# Homo sapiens ZFP92 (Zinc finger protein 92 homolog) [A6NM28]

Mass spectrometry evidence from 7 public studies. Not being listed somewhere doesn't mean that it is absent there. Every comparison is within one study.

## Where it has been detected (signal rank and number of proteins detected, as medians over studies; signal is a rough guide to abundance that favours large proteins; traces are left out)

* NCI-H929 cells; no. 5900 of 8500 (1 study)

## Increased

* EBV infection (2 days) vs uninfected, in primary B cells isolated from human peripheral blood and cultured: 2.3-fold (n=3)
* EBV infection (4 days) vs uninfected, in primary B cells isolated from human peripheral blood and cultured: 2.7-fold (n=3)
* EBV infection (7 days) vs uninfected, in primary B cells isolated from human peripheral blood and cultured: 2.1-fold (n=3)
* EBV infection (28 days) vs uninfected, in primary B cells isolated from human peripheral blood and cultured: 1.8-fold (n=3)
* STBD1 siRNA knockdown vs control siRNA, in human clear cell renal cell carcinoma (ccRCC) cell line cells: 4.9-fold (n=3)
* DOT1L inhibitor plus EZH2 inhibitor vs DMSO, in human OCI-Ly18 diffuse large B cell lymphoma cells: quantified only in Combination (n=4)

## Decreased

* TM9SF2 knockdown vs non-targeting shRNA control, in human H460 lung cancer cells: 1.6-fold (n=3)

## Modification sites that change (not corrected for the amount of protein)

* S315 phosphorylation (A6NM28): 30 min anti-IgM stimulation vs unstimulated, both with DMSO solvent, in human BL-2 Burkitt lymphoma cells: 1.6-fold lower (n=2)
* S400 phosphorylation (A6NM28): copanlisib (24 h) vs vehicle control (24 h), in human pancreatic ductal adenocarcinoma cells: 1.7-fold higher (n=3)